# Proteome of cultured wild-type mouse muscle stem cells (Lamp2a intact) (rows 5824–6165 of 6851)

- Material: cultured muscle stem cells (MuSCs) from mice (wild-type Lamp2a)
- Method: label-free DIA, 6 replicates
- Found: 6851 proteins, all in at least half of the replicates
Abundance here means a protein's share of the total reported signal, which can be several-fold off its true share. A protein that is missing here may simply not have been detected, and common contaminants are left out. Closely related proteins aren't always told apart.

| symbol | protein | amount (ppm) | found in |
| --- | --- | --- | --- |
| Dnajc6/Gak | Auxilin | 6.2 | 6/6 |
| Mthfr | Methylenetetrahydrofolate reductase (NADPH) | 6.2 | 6/6 |
| Fam83d | Protein FAM83D | 6.2 | 6/6 |
| Gtf2h2 | General transcription factor IIH subunit 2 | 6.2 | 6/6 |
| Iqsec3 | IQ motif and SEC7 domain-containing protein 3 | 6.2 | 6/6 |
| Comtd1 | Catechol O-methyltransferase domain-containing protein 1 | 6.2 | 6/6 |
| Krit1 | Krev interaction trapped protein 1 | 6.2 | 6/6 |
| St8sia2 | Alpha-2,8-sialyltransferase 8B | 6.2 | 6/6 |
| Rusc1 | AP-4 complex accessory subunit RUSC1 | 6.2 | 6/6 |
| Map2k5 | Dual specificity mitogen-activated protein kinase kinase 5 | 6.2 | 6/6 |
| Abcd1 | ATP-binding cassette sub-family D member 1 | 6.2 | 6/6 |
| N4bp2l2 | NEDD4-binding protein 2-like 2 | 6.2 | 6/6 |
| Zfp292 | Zinc finger protein 292 | 6.1 | 6/6 |
| Arl6ip4 | ADP-ribosylation factor-like protein 6-interacting protein 4 | 6.1 | 6/6 |
| Uqcc1 | Ubiquinol-cytochrome c reductase complex assembly factor 1 | 6.1 | 6/6 |
| Jund | Transcription factor JunD | 6.1 | 6/6 |
| Repin1 | DNA-binding protein REPIN1 | 6.1 | 6/6 |
| Usp38 | Ubiquitin carboxyl-terminal hydrolase 38 | 6.1 | 6/6 |
| Vti1b | Vesicle transport through interaction with t-SNAREs homolog 1B | 6.1 | 6/6 |
| Gstcd | Glutathione S-transferase C-terminal domain-containing protein | 6.1 | 6/6 |
| Stxbp4 | Syntaxin-binding protein 4 | 6.1 | 6/6 |
| Tor1a | Torsin-1A | 6.1 | 6/6 |
| Zfyve27 | Protrudin | 6.1 | 6/6 |
| Atp6ap2 | Renin receptor | 6.1 | 6/6 |
| Q91WD4 | UPF0415 protein C7orf25 homolog | 6.1 | 6/6 |
| Atr | Serine/threonine-protein kinase ATR | 6.1 | 6/6 |
| Mtrf1l | Peptide chain release factor 1-like, mitochondrial | 6.1 | 6/6 |
| Mad2l1bp | MAD2L1-binding protein | 6.1 | 6/6 |
| Dnajb14 | DnaJ homolog subfamily B member 14 | 6.1 | 6/6 |
| Tmem223 | Transmembrane protein 223 | 6.1 | 6/6 |
| Ints15 | Integrator complex subunit 15 | 6.1 | 6/6 |
| Nacc2 | Nucleus accumbens-associated protein 2 | 6.1 | 6/6 |
| Sbf2 | Myotubularin-related protein 13 | 6.1 | 6/6 |
| Gdpgp1 | GDP-D-glucose phosphorylase 1 | 6.1 | 6/6 |
| Zbtb7a | Zinc finger and BTB domain-containing protein 7A | 6.1 | 6/6 |
| Scai | Protein SCAI | 6.1 | 6/6 |
| Aste1 | Single-strand DNA endonuclease ASTE1 | 6 | 6/6 |
| Cldnd1 | Claudin domain-containing protein 1 | 6 | 6/6 |
| Uxs1 | UDP-glucuronic acid decarboxylase 1 | 6 | 6/6 |
| Slc39a6 | Zinc transporter ZIP6 | 6 | 6/6 |
| Cpt1c | Palmitoyl thioesterase CPT1C | 6 | 6/6 |
| Taf12 | Transcription initiation factor TFIID subunit 12 | 6 | 6/6 |
| Bcr | Breakpoint cluster region protein | 6 | 6/6 |
| Fastkd5 | FAST kinase domain-containing protein 5, mitochondrial | 6 | 6/6 |
| Znf668 | Zinc finger protein 668 | 6 | 6/6 |
| Ralgps2 | Ras-specific guanine nucleotide-releasing factor RalGPS2 | 6 | 6/6 |
| Ephb3 | Ephrin type-B receptor 3 | 6 | 6/6 |
| Kbtbd4 | Kelch repeat and BTB domain-containing protein 4 | 6 | 6/6 |
| Ddx55 | ATP-dependent RNA helicase DDX55 | 6 | 6/6 |
| Arsk | Arylsulfatase K | 6 | 6/6 |
| Aftph | Aftiphilin | 6 | 6/6 |
| Cstpp1 | Centriolar satellite-associated tubulin polyglutamylase complex regulator 1 | 6 | 6/6 |
| Rilpl1 | RILP-like protein 1 | 6 | 6/6 |
| Tango6 | Transport and Golgi organization protein 6 homolog | 6 | 6/6 |
| Ldlr | Low-density lipoprotein receptor | 6 | 6/6 |
| Gramd4 | GRAM domain-containing protein 4 | 6 | 6/6 |
| Dhcr24 | Delta(24)-sterol reductase | 6 | 6/6 |
| Ccndbp1 | Cyclin-D1-binding protein 1 | 6 | 6/6 |
| Dnajc17 | DnaJ homolog subfamily C member 17 | 6 | 6/6 |
| Fpgs | Folylpolyglutamate synthase, mitochondrial | 6 | 6/6 |
| Fancb | Fanconi anemia group B protein homolog | 6 | 6/6 |
| Tm2d3 | TM2 domain-containing protein 3 | 6 | 6/6 |
| Scly | Selenocysteine lyase | 5.9 | 6/6 |
| Pikfyve | 1-phosphatidylinositol 3-phosphate 5-kinase | 5.9 | 6/6 |
| Ndufb1 | NADH dehydrogenase [ubiquinone] 1 beta subcomplex subunit 1 | 5.9 | 6/6 |
| Nsl1 | Kinetochore-associated protein NSL1 homolog | 5.9 | 6/6 |
| Ank2 | Ankyrin-2 | 5.9 | 6/6 |
| Csrp2 | Cysteine and glycine-rich protein 2 | 5.9 | 6/6 |
| Slc25a51 | Mitochondrial nicotinamide adenine dinucleotide transporter SLC25A51 | 5.9 | 6/6 |
| Stk16 | Serine/threonine-protein kinase 16 | 5.9 | 6/6 |
| Dffa | DNA fragmentation factor subunit alpha | 5.9 | 6/6 |
| Cdca3 | Cell division cycle-associated protein 3 | 5.9 | 6/6 |
| Zrsr2 | U2 small nuclear ribonucleoprotein auxiliary factor 35 kDa subunit-related protein 2 | 5.9 | 6/6 |
| Zhx1 | Zinc fingers and homeoboxes protein 1 | 5.9 | 6/6 |
| Scn5a | Sodium channel protein type 5 subunit alpha | 5.9 | 6/6 |
| Sgpp1 | Sphingosine-1-phosphate phosphatase 1 | 5.9 | 6/6 |
| Mkrn1 | E3 ubiquitin-protein ligase makorin-1 | 5.9 | 6/6 |
| Nrm | Nurim | 5.9 | 6/6 |
| Tbc1d25 | TBC1 domain family member 25 | 5.9 | 6/6 |
| Arhgef10 | Rho guanine nucleotide exchange factor 10 | 5.9 | 6/6 |
| Nuf2 | Kinetochore protein Nuf2 | 5.9 | 6/6 |
| Dennd1a | DENN domain-containing protein 1A | 5.9 | 6/6 |
| Urgcp | Up-regulator of cell proliferation | 5.9 | 6/6 |
| Mcoln1 | Mucolipin-1 | 5.9 | 6/6 |
| Rftn2 | Raftlin-2 | 5.9 | 6/6 |
| Foxo3 | Forkhead box protein O3 | 5.9 | 6/6 |
| Tapbp | Tapasin | 5.9 | 6/6 |
| Cnnm4 | Metal transporter CNNM4 | 5.9 | 6/6 |
| Fzd1 | Frizzled-1 | 5.8 | 6/6 |
| Fam117b | Protein FAM117B | 5.8 | 6/6 |
| Fancd2 | Fanconi anemia group D2 protein homolog | 5.8 | 6/6 |
| Tspyl5 | Testis-specific Y-encoded-like protein 5 | 5.8 | 6/6 |
| Map6 | Microtubule-associated protein 6 | 5.8 | 6/6 |
| Dhx32 | Putative pre-mRNA-splicing factor ATP-dependent RNA helicase DHX32 | 5.8 | 6/6 |
| Sema3d | Semaphorin-3D | 5.8 | 6/6 |
| Cdkn2a | Tumor suppressor ARF | 5.8 | 6/6 |
| Ypel5 | Protein yippee-like 5 | 5.8 | 6/6 |
| Afg2b | ATPase family gene 2 protein homolog B | 5.8 | 6/6 |
| Tpk1 | Thiamine pyrophosphokinase 1 | 5.8 | 6/6 |
| Sidt2 | SID1 transmembrane family member 2 | 5.8 | 6/6 |
| Wwp2 | NEDD4-like E3 ubiquitin-protein ligase WWP2 | 5.8 | 6/6 |
| Rcbtb1 | RCC1 and BTB domain-containing protein 1 | 5.8 | 6/6 |
| Knl1 | Outer kinetochore KNL1 complex subunit KNL1 | 5.8 | 6/6 |
| D3Ertd751e | UPF0462 protein C4orf33 homolog | 5.8 | 6/6 |
| Sh2b3 | SH2B adapter protein 3 | 5.8 | 6/6 |
| Slmap | Sarcolemmal membrane-associated protein | 5.8 | 6/6 |
| Phka2 | Phosphorylase b kinase regulatory subunit alpha, liver isoform | 5.7 | 6/6 |
| Dnajc14 | DnaJ homolog subfamily C member 14 | 5.7 | 6/6 |
| Usp22 | Ubiquitin carboxyl-terminal hydrolase 22 | 5.7 | 6/6 |
| Rimoc1 | RAB7A-interacting MON1-CCZ1 complex subunit 1 | 5.7 | 6/6 |
| Psmg4 | Proteasome assembly chaperone 4 | 5.7 | 6/6 |
| Ino80c | INO80 complex subunit C | 5.7 | 6/6 |
| Vezt | Vezatin | 5.7 | 6/6 |
| Kiaa0513 | Uncharacterized protein KIAA0513 | 5.7 | 6/6 |
| Suv39h2 | Histone-lysine N-methyltransferase SUV39H2 | 5.7 | 6/6 |
| Cenpe | Centromere-associated protein E | 5.7 | 6/6 |
| Agpat5 | 1-acyl-sn-glycerol-3-phosphate acyltransferase epsilon | 5.7 | 6/6 |
| Mrpl18 | Large ribosomal subunit protein uL18m | 5.6 | 6/6 |
| Selenoo | Protein adenylyltransferase SelO, mitochondrial | 5.6 | 6/6 |
| Abca7 | ATP-binding cassette sub-family A member 7 | 5.6 | 6/6 |
| Papolg | Poly(A) polymerase gamma | 5.6 | 6/6 |
| Tram2 | Translocating chain-associated membrane protein 2 | 5.6 | 6/6 |
| Gpcpd1 | Glycerophosphocholine phosphodiesterase GPCPD1 | 5.6 | 6/6 |
| Hck | Tyrosine-protein kinase HCK | 5.6 | 4/6 |
| Anapc10 | Anaphase-promoting complex subunit 10 | 5.6 | 6/6 |
| Cbr4 | 3-oxoacyl-[acyl-carrier-protein] reductase | 5.6 | 6/6 |
| Nubpl | Iron-sulfur cluster transfer protein NUBPL | 5.6 | 6/6 |
| Rap2c | Ras-related protein Rap-2c | 5.6 | 6/6 |
| Tyw5 | tRNA wybutosine-synthesizing protein 5 | 5.6 | 6/6 |
| Tdrkh | Tudor and KH domain-containing protein | 5.6 | 6/6 |
| Commd10 | COMM domain-containing protein 10 | 5.6 | 6/6 |
| Diaph3 | Protein diaphanous homolog 3 | 5.6 | 6/6 |
| Tceal7 | Transcription elongation factor A protein-like 7 | 5.6 | 6/6 |
| Mief1 | Mitochondrial dynamics protein MID51 | 5.6 | 6/6 |
| Fam76a | Protein FAM76A | 5.6 | 6/6 |
| Smtnl2 | Smoothelin-like protein 2 | 5.6 | 6/6 |
| Dync2h1 | Cytoplasmic dynein 2 heavy chain 1 | 5.6 | 6/6 |
| Camsap2 | Calmodulin-regulated spectrin-associated protein 2 | 5.6 | 6/6 |
| Qrsl1 | Glutamyl-tRNA(Gln) amidotransferase subunit A, mitochondrial | 5.6 | 6/6 |
| mt-Nd2 | NADH-ubiquinone oxidoreductase chain 2 | 5.6 | 6/6 |
| Sdc2 | Syndecan-2 | 5.6 | 6/6 |
| Taok3 | Serine/threonine-protein kinase TAO3 | 5.6 | 6/6 |
| Zkscan3 | Zinc finger protein with KRAB and SCAN domains 3 | 5.6 | 6/6 |
| Cog4 | Conserved oligomeric Golgi complex subunit 4 | 5.5 | 6/6 |
| Ptpn6 | Tyrosine-protein phosphatase non-receptor type 6 | 5.5 | 6/6 |
| Def6 | Differentially expressed in FDCP 6 | 5.5 | 6/6 |
| Tbc1d2b | TBC1 domain family member 2B | 5.5 | 6/6 |
| Ppfia3 | Liprin-alpha-3 | 5.5 | 6/6 |
| Sap30 | Histone deacetylase complex subunit SAP30 | 5.5 | 6/6 |
| Kdelr2 | ER lumen protein-retaining receptor 2 | 5.5 | 6/6 |
| Tbc1d8 | TBC1 domain family member 8 | 5.5 | 6/6 |
| Nrbf2 | Nuclear receptor-binding factor 2 | 5.5 | 6/6 |
| Ttc17 | Tetratricopeptide repeat protein 17 | 5.5 | 6/6 |
| Wdr45 | WD repeat domain phosphoinositide-interacting protein 4 | 5.5 | 6/6 |
| Hivep2 | Transcription factor HIVEP2 | 5.5 | 6/6 |
| Tprg1l | Tumor protein p63-regulated gene 1-like protein | 5.5 | 6/6 |
| Cln5 | Bis(monoacylglycero)phosphate synthase CLN5 | 5.5 | 6/6 |
| Kiaa1549 | UPF0606 protein KIAA1549 | 5.5 | 6/6 |
| Fosl2 | Fos-related antigen 2 | 5.4 | 6/6 |
| Znf524 | Zinc finger protein 524 | 5.4 | 6/6 |
| Dcaf10 | DDB1- and CUL4-associated factor 10 | 5.4 | 6/6 |
| Spg11 | Spatacsin | 5.4 | 6/6 |
| Pros1 | Vitamin K-dependent protein S | 5.4 | 6/6 |
| Ube3b | Ubiquitin-protein ligase E3B | 5.4 | 6/6 |
| Ampd3 | AMP deaminase 3 | 5.4 | 6/6 |
| Fhip1b | FHF complex subunit HOOK-interacting protein 1B | 5.4 | 6/6 |
| Diablo | Diablo IAP-binding mitochondrial protein | 5.4 | 6/6 |
| Haus4 | HAUS augmin-like complex subunit 4 | 5.4 | 6/6 |
| Rad1 | Cell cycle checkpoint protein RAD1 | 5.4 | 6/6 |
| Traf7 | E3 ubiquitin-protein ligase TRAF7 | 5.4 | 6/6 |
| Atp6v1c2 | V-type proton ATPase subunit C 2 | 5.4 | 5/6 |
| Smurf2 | E3 ubiquitin-protein ligase SMURF2 | 5.4 | 6/6 |
| Bbs7 | BBSome complex member BBS7 | 5.4 | 6/6 |
| Cx3cl1 | Fractalkine | 5.4 | 6/6 |
| Kif14 | Kinesin-like protein KIF14 | 5.4 | 6/6 |
| Ldlrap1 | Low density lipoprotein receptor adapter protein 1 | 5.4 | 6/6 |
| Ppp1r12b | Protein phosphatase 1 regulatory subunit 12B | 5.4 | 6/6 |
| Eml1 | Echinoderm microtubule-associated protein-like 1 | 5.4 | 5/6 |
| Arnt | Aryl hydrocarbon receptor nuclear translocator | 5.4 | 6/6 |
| Mospd2 | Motile sperm domain-containing protein 2 | 5.3 | 6/6 |
| Med27 | Mediator of RNA polymerase II transcription subunit 27 | 5.3 | 6/6 |
| Fam117a | Protein FAM117A | 5.3 | 6/6 |
| Arhgap42 | Rho GTPase-activating protein 42 | 5.3 | 6/6 |
| Slc35f6 | Solute carrier family 35 member F6 | 5.3 | 6/6 |
| Cant1 | Soluble calcium-activated nucleotidase 1 | 5.3 | 6/6 |
| Rab27b | Ras-related protein Rab-27B | 5.3 | 6/6 |
| Rsc1a1 | Regulatory solute carrier protein family 1 member 1 | 5.3 | 6/6 |
| Sord | Sorbitol dehydrogenase | 5.3 | 6/6 |
| Extl2 | Exostosin-like 2 | 5.3 | 6/6 |
| Hltf | Helicase-like transcription factor | 5.3 | 6/6 |
| Fars2 | Phenylalanine--tRNA ligase, mitochondrial | 5.3 | 6/6 |
| Phykpl | 5-phosphohydroxy-L-lysine phospho-lyase | 5.3 | 6/6 |
| Pknox1 | Homeobox protein PKNOX1 | 5.3 | 6/6 |
| Scyl3 | Protein-associating with the carboxyl-terminal domain of ezrin | 5.3 | 6/6 |
| Gpatch1 | G patch domain-containing protein 1 | 5.3 | 6/6 |
| Zbtb1 | Zinc finger and BTB domain-containing protein 1 | 5.3 | 6/6 |
| Nsun6 | tRNA (cytosine(72)-C(5))-methyltransferase NSUN6 | 5.3 | 6/6 |
| Maco1 | Macoilin | 5.3 | 6/6 |
| Ift80 | Intraflagellar transport protein 80 homolog | 5.3 | 6/6 |
| Ndufaf5 | Arginine-hydroxylase NDUFAF5, mitochondrial | 5.3 | 6/6 |
| Arhgap23 | Rho GTPase-activating protein 23 | 5.3 | 6/6 |
| Odc1 | Ornithine decarboxylase | 5.3 | 6/6 |
| Rcor3 | REST corepressor 3 | 5.3 | 6/6 |
| Klhl25 | Kelch-like protein 25 | 5.2 | 6/6 |
| Ulk3 | Serine/threonine-protein kinase ULK3 | 5.2 | 6/6 |
| Afg1l | AFG1-like ATPase | 5.2 | 6/6 |
| Tulp4 | Tubby-related protein 4 | 5.2 | 6/6 |
| Polr2m | DNA-directed RNA polymerase II subunit GRINL1A | 5.2 | 6/6 |
| Alkbh1 | Nucleic acid dioxygenase ALKBH1 | 5.2 | 6/6 |
| Stx6 | Syntaxin-6 | 5.2 | 6/6 |
| Pex6 | Peroxisomal ATPase PEX6 | 5.2 | 6/6 |
| Lyplal1 | Lysophospholipase-like protein 1 | 5.2 | 6/6 |
| Gfra1 | GDNF family receptor alpha-1 | 5.2 | 6/6 |
| Gtpbp8 | GTP-binding protein 8 | 5.2 | 6/6 |
| Mapda | N6-Methyl-AMP deaminase | 5.2 | 6/6 |
| Dph5 | Diphthine methyl ester synthase | 5.2 | 6/6 |
| Coq8a | Atypical kinase COQ8A, mitochondrial | 5.2 | 6/6 |
| Ric8b | Chaperone Ric-8B | 5.2 | 6/6 |
| Trim59 | Tripartite motif-containing protein 59 | 5.2 | 6/6 |
| Q8K039 | Uncharacterized protein KIAA1143 homolog | 5.2 | 6/6 |
| Znf827 | Zinc finger protein 827 | 5.2 | 5/6 |
| Nphp1 | Nephrocystin-1 | 5.2 | 6/6 |
| Marchf6 | E3 ubiquitin-protein ligase MARCHF6 | 5.2 | 6/6 |
| Rfx5 | DNA-binding protein Rfx5 | 5.2 | 6/6 |
| Gde1 | Glycerophosphodiester phosphodiesterase 1 | 5.2 | 6/6 |
| Id3 | DNA-binding protein inhibitor ID-3 | 5.2 | 6/6 |
| Lzts2 | Leucine zipper putative tumor suppressor 2 | 5.2 | 6/6 |
| Znf106 | Zinc finger protein 106 | 5.2 | 6/6 |
| Aamdc | Mth938 domain-containing protein | 5.2 | 6/6 |
| Sdf4 | 45 kDa calcium-binding protein | 5.2 | 6/6 |
| Mbip | MAP3K12-binding inhibitory protein 1 | 5.2 | 6/6 |
| Tmed3 | Transmembrane emp24 domain-containing protein 3 | 5.2 | 6/6 |
| Ing5 | Inhibitor of growth protein 5 | 5.2 | 5/6 |
| Rem2 | GTP-binding protein REM 2 | 5.2 | 6/6 |
| Rrn3 | RNA polymerase I-specific transcription initiation factor RRN3 | 5.2 | 6/6 |
| Adnp2 | Activity-dependent neuroprotector homeobox protein 2 | 5.1 | 6/6 |
| Tnks | Poly [ADP-ribose] polymerase tankyrase-1 | 5.1 | 5/6 |
| Cntln | Centlein | 5.1 | 6/6 |
| Sco1 | Protein SCO1 homolog, mitochondrial | 5.1 | 6/6 |
| Suox | Sulfite oxidase, mitochondrial | 5.1 | 6/6 |
| Pias4 | E3 SUMO-protein ligase PIAS4 | 5.1 | 6/6 |
| Kdm4b | Lysine-specific demethylase 4B | 5.1 | 6/6 |
| Gabpb2 | GA-binding protein subunit beta-2 | 5.1 | 6/6 |
| Ift46 | Intraflagellar transport protein 46 homolog | 5.1 | 6/6 |
| Cyth1 | Cytohesin-1 | 5.1 | 6/6 |
| Mlip | Muscular LMNA-interacting protein | 5.1 | 6/6 |
| Tm7sf3 | Transmembrane 7 superfamily member 3 | 5.1 | 6/6 |
| Adipoq | Adiponectin | 5.1 | 5/6 |
| Fbxl15 | F-box/LRR-repeat protein 15 | 5.1 | 6/6 |
| Pi4k2b | Phosphatidylinositol 4-kinase type 2-beta | 5.1 | 6/6 |
| Dop1b | Protein DOP1B | 5.1 | 6/6 |
| Brms1 | Breast cancer metastasis-suppressor 1 homolog | 5 | 6/6 |
| Birc2 | Baculoviral IAP repeat-containing protein 2 | 5 | 6/6 |
| Mzt2 | Mitotic-spindle organizing protein 2 | 5 | 5/6 |
| Stx16 | Syntaxin-16 | 5 | 6/6 |
| Jag2 | Protein jagged-2 | 5 | 6/6 |
| Uaca | Uveal autoantigen with coiled-coil domains and ankyrin repeats | 5 | 6/6 |
| Fem1b | Protein fem-1 homolog B | 5 | 6/6 |
| Mars2 | Methionine--tRNA ligase, mitochondrial | 5 | 6/6 |
| Trappc6b | Trafficking protein particle complex subunit 6B | 5 | 6/6 |
| Pxdn | Peroxidasin homolog | 5 | 6/6 |
| Sec61a2 | Protein transport protein Sec61 subunit alpha isoform 2 | 5 | 6/6 |
| Q9D9H8 | Mitochondrial protein C2orf69 homolog | 5 | 6/6 |
| Hs6st2 | Heparan-sulfate 6-O-sulfotransferase 2 | 5 | 6/6 |
| Tnfrsf10b | Tumor necrosis factor receptor superfamily member 10B | 5 | 6/6 |
| Slc35a1 | CMP-sialic acid transporter | 5 | 6/6 |
| Tmem59 | Transmembrane protein 59 | 5 | 6/6 |
| Csf1 | Macrophage colony-stimulating factor 1 | 5 | 6/6 |
| Masp1 | Mannan-binding lectin serine protease 1 | 5 | 6/6 |
| Znf277 | Zinc finger protein 277 | 5 | 6/6 |
| Trim35 | E3 ubiquitin-protein ligase TRIM35 | 5 | 6/6 |
| CEFIP | Cardiac-enriched FHL2-interacting protein | 5 | 6/6 |
| Ubash3b | Ubiquitin-associated and SH3 domain-containing protein B | 5 | 6/6 |
| Sema3a | Semaphorin-3A | 4.9 | 6/6 |
| Cnp | 2',3'-cyclic-nucleotide 3'-phosphodiesterase | 4.9 | 6/6 |
| Slc49a4 | Solute carrier family 49 member 4 | 4.9 | 6/6 |
| Ncoa7 | Nuclear receptor coactivator 7 | 4.9 | 6/6 |
| Dusp19 | Dual specificity protein phosphatase 19 | 4.9 | 5/6 |
| Mphosph6 | M-phase phosphoprotein 6 | 4.9 | 6/6 |
| Kif21a | Kinesin-like protein KIF21A | 4.9 | 6/6 |
| Ifit1 | Antiviral innate immune response effector IFIT1 | 4.9 | 6/6 |
| Frs2 | Fibroblast growth factor receptor substrate 2 | 4.9 | 6/6 |
| Zfyve26 | Zinc finger FYVE domain-containing protein 26 | 4.9 | 6/6 |
| Ak5 | Adenylate kinase isoenzyme 5 | 4.9 | 6/6 |
| Polr1h | DNA-directed RNA polymerase I subunit RPA12 | 4.9 | 6/6 |
| Mthfsd | Methenyltetrahydrofolate synthase domain-containing protein | 4.9 | 6/6 |
| Nrde2 | Nuclear exosome regulator NRDE2 | 4.9 | 6/6 |
| Samd9l | Sterile alpha motif domain-containing protein 9-like | 4.9 | 6/6 |
| Nhsl1 | NHS-like protein 1 | 4.9 | 6/6 |
| Lsm1 | U6 snRNA-associated Sm-like protein LSm1 | 4.9 | 6/6 |
| Klf13 | Krueppel-like factor 13 | 4.9 | 6/6 |
| Gng12 | Guanine nucleotide-binding protein G(I)/G(S)/G(O) subunit gamma-12 | 4.9 | 4/6 |
| Ndor1 | NADPH-dependent diflavin oxidoreductase 1 | 4.9 | 6/6 |
| Phlda3 | Pleckstrin homology-like domain family A member 3 | 4.8 | 6/6 |
| Mgat4b | Alpha-1,3-mannosyl-glycoprotein 4-beta-N-acetylglucosaminyltransferase B | 4.8 | 6/6 |
| Galns | N-acetylgalactosamine-6-sulfatase | 4.8 | 6/6 |
| Pomt1 | Protein O-mannosyl-transferase 1 | 4.8 | 6/6 |
| Gdpd1 | Lysophospholipase D GDPD1 | 4.8 | 6/6 |
| Bhlhe41 | Class E basic helix-loop-helix protein 41 | 4.8 | 6/6 |
| Wdr54 | WD repeat-containing protein 54 | 4.8 | 6/6 |
| Aptx | Aprataxin | 4.8 | 6/6 |
| Tmem176b | Transmembrane protein 176B | 4.8 | 6/6 |
| Erbb3 | Receptor tyrosine-protein kinase erbB-3 | 4.8 | 6/6 |
| Polr3e | DNA-directed RNA polymerase III subunit RPC5 | 4.8 | 6/6 |
| Ca8 | Carbonic anhydrase-related protein | 4.8 | 6/6 |
| Taf8 | Transcription initiation factor TFIID subunit 8 | 4.8 | 6/6 |
| Ncoa3 | Nuclear receptor coactivator 3 | 4.8 | 6/6 |
| Camkk2 | Calcium/calmodulin-dependent protein kinase kinase 2 | 4.8 | 6/6 |
| Rdh11 | Retinol dehydrogenase 11 | 4.7 | 6/6 |
| Bak1 | Bcl-2 homologous antagonist/killer | 4.7 | 6/6 |
| Dnajb2 | DnaJ homolog subfamily B member 2 | 4.7 | 6/6 |
| Tmem9b | Transmembrane protein 9B | 4.7 | 6/6 |
| Smpdl3a | Cyclic GMP-AMP phosphodiesterase SMPDL3A | 4.7 | 6/6 |
| Raet1e | Retinoic acid early-inducible protein 1-epsilon | 4.7 | 6/6 |
| Senp6 | Sentrin-specific protease 6 | 4.7 | 6/6 |
| Pan2 | PAN2-PAN3 deadenylation complex catalytic subunit Pan2 | 4.7 | 6/6 |
| Slc9a1 | Sodium/hydrogen exchanger 1 | 4.7 | 6/6 |
| Rusf1 | RUS family member 1 | 4.7 | 6/6 |
| Plekhg3 | Pleckstrin homology domain-containing family G member 3 | 4.7 | 6/6 |
| Phyh | Phytanoyl-CoA dioxygenase, peroxisomal | 4.7 | 6/6 |
| Commd5 | COMM domain-containing protein 5 | 4.7 | 6/6 |
| Vps8 | Vacuolar protein sorting-associated protein 8 homolog | 4.7 | 6/6 |
| Pnpla2 | Patatin-like phospholipase domain-containing protein 2 | 4.7 | 6/6 |
| Lrig1 | Leucine-rich repeats and immunoglobulin-like domains protein 1 | 4.6 | 6/6 |
| Gcat | 2-amino-3-ketobutyrate coenzyme A ligase, mitochondrial | 4.6 | 5/6 |
| Mettl26 | Methyltransferase-like 26 | 4.6 | 6/6 |
| Entpd5 | Ectonucleoside triphosphate diphosphohydrolase 5 | 4.6 | 6/6 |
| Rspry1 | RING finger and SPRY domain-containing protein 1 | 4.6 | 6/6 |
| Mtmr6 | Phosphatidylinositol-3,5-bisphosphate 3-phosphatase MTMR6 | 4.6 | 6/6 |
| Iqcb1 | IQ calmodulin-binding motif-containing protein 1 | 4.6 | 6/6 |
| Usp6nl | USP6 N-terminal-like protein | 4.6 | 6/6 |
| Cibar1 | CBY1-interacting BAR domain-containing protein 1 | 4.6 | 6/6 |
| Kdm5b | Lysine-specific demethylase 5B | 4.6 | 6/6 |
| Pnpla8 | Calcium-independent phospholipase A2-gamma | 4.6 | 6/6 |
| Tsc22d4 | TSC22 domain family protein 4 | 4.6 | 6/6 |
| Znf740 | Zinc finger protein 740 | 4.6 | 6/6 |
| Ecd | Protein ecdysoneless homolog | 4.6 | 6/6 |
| Ppp1r3a | Protein phosphatase 1 regulatory subunit 3A | 4.6 | 6/6 |
| Rdh5 | Retinol dehydrogenase 5 | 4.6 | 6/6 |
| Stxbp5 | Syntaxin-binding protein 5 | 4.6 | 6/6 |
| Firrm | FIGNL1-interacting regulator of recombination and mitosis | 4.6 | 6/6 |
| Sh3d19 | SH3 domain-containing protein 19 | 4.6 | 6/6 |